Cavia porcellus Akap13 A-kinase anchor protein 13 [XP_023423264.1]

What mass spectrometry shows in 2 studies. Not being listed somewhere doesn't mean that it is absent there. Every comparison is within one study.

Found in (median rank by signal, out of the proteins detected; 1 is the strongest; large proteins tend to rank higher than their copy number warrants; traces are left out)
• choroid — #3100 of 6700 (1 study)
• sclera — #3700 of 6100 (1 study)

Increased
• left ventricle free wall of guinea pig hearts | aortic constriction plus isoproterenol heart failure vs sham control | 1.5× (n=4)

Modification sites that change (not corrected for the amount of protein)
• S1522 phosphorylation (XP_023423264.1): left ventricle free wall of guinea pig hearts | SB p38 inhibitor treatment vs no inhibitor, both in aortic constriction plus isoproterenol heart failure | 1.5× lower (n=4)
• S2442 phosphorylation (XP_023423264.1): left ventricle free wall of guinea pig hearts | aortic constriction plus isoproterenol heart failure vs sham control | 2.3× higher (n=4)